Title: 2,3-Dimethylsuccinic acid

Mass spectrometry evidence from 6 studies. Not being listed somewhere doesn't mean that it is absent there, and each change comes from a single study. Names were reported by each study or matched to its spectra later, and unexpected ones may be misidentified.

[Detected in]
- feces (Homo sapiens)  2 studies
- urine (Homo sapiens)  2 studies
- rumen fluid (Ovis aries)  1 study
- feces (microbial community with Homo sapiens)  1 study

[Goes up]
- 4-day vegetarian diet vs habitual omnivorous diet — urine of healthy omnivorous adult women — 1.6× (n=35)